# Saccharomyces cerevisiae Factor interacting with REF2 (FIR1)

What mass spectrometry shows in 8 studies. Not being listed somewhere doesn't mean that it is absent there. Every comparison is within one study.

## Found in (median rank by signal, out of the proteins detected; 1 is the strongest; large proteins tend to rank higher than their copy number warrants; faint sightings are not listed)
- cultured cells [no. 2300 of 3800 (2 studies, 1700 to 3000)]

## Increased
- W303 Saccharomyces cerevisiae cells synchronized in G1 with alpha factor and released; nocodazole mitotic arrest (90 min) vs early S-phase (30 min) after release from G1: 1.3-fold (n=3)

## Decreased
- clarified lysate of Saccharomyces cerevisiae BY4742 cells from log-phase culture; desiccated and rehydrated soluble fraction vs total lysate: 1.5-fold (n=3)

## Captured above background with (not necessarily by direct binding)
- streptavidin pull-downs of desthiobiotin-labeled proteins from Saccharomyces cerevisiae cells; DestniID-Odc1 proximity labeling vs empty-vector control: quantified only in DestniID-Odc1 (n=3)

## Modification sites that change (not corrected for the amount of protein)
- S169 phosphorylation (P40020): Saccharomyces cerevisiae BY4741 cells; starvation vs exponential growth: 5.7-fold lower (n=2)
- S172 phosphorylation (P40020): Saccharomyces cerevisiae wild-type cells grown in synthetic dextrose complete medium; nitrogen starvation vs exponential growth, wild type: 1.8-fold lower (n=6)
- S225 phosphorylation (P40020): Saccharomyces cerevisiae BY4741 cells; starvation vs exponential growth: quantified only in Exponential (n=2)
- S245 phosphorylation (P40020): Saccharomyces cerevisiae wild-type cells grown in synthetic dextrose complete medium; nitrogen starvation vs exponential growth, wild type: 1.7-fold lower (n=6)
- S378 phosphorylation (P40020): Saccharomyces cerevisiae wild-type cells grown in synthetic dextrose complete medium; nitrogen starvation vs exponential growth, wild type: 2.4-fold lower (n=6)
- S450 phosphorylation (P40020): W303 Saccharomyces cerevisiae cells synchronized in G1 with alpha factor and released; nocodazole mitotic arrest (90 min) vs early S-phase (30 min) after release from G1: 1.5-fold higher (n=3)
- S450 phosphorylation (P40020): Saccharomyces cerevisiae cells grown in SD medium; heat shock vs exponential growth, both untreated: quantified only in exponential untreated (n=3)
- S469 phosphorylation (P40020): Saccharomyces cerevisiae BY4741 cells; starvation vs exponential growth: quantified only in Exponential (n=2)
- S73 phosphorylation (P40020): Saccharomyces cerevisiae cells grown in synthetic dextrose complete medium; rapamycin for 1 h vs untreated, in npr1 deletion cells: 1.6-fold lower (n=3)
- T360 phosphorylation (P40020): W303 Saccharomyces cerevisiae cells synchronized in G1 with alpha factor and released; nocodazole mitotic arrest (90 min) vs early S-phase (30 min) after release from G1: 2.4-fold higher (n=3)
- T6 phosphorylation (P40020): Saccharomyces cerevisiae wild-type cells grown in synthetic dextrose complete medium; nitrogen starvation vs exponential growth, wild type: 1.9-fold lower (n=6)